# Stool lipids in children with moderate-to-severe versus mild ulcerative colitis at diagnosis (C8 LC-MS)

Stool was collected at diagnosis from children with ulcerative colitis who had not yet received any treatment. Disease activity was graded with the Pediatric Ulcerative Colitis Activity Index (PUCAI), and children with moderate or severe activity were compared with children with mild activity. Lipids were extracted from whole stool and measured by reversed-phase LC-MS in positive ion mode.

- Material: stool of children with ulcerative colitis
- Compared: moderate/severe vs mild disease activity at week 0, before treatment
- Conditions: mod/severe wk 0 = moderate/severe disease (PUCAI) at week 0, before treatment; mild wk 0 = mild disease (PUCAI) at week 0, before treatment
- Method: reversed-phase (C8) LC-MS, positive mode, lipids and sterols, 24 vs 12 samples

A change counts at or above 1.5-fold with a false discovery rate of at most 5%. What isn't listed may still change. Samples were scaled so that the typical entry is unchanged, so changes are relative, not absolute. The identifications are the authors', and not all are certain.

Of 195 compounds compared, none was higher and 3 lower in “mod/severe wk 0” than in “mild wk 0”.

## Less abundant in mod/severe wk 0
molecule,fold change,q
TG 54:8,16×,0.01
TG 54:7,4.7×,0.01
TG 54:6,4.6×,0.05

All three differing lipids are triacylglycerols with 54 carbons and six to eight double bonds, that is, highly polyunsaturated fats. Triacylglycerols in stool mostly reflect dietary fat that was not absorbed. Differences in what sicker children eat, or in how well they absorb fat, may therefore contribute alongside the inflammation itself.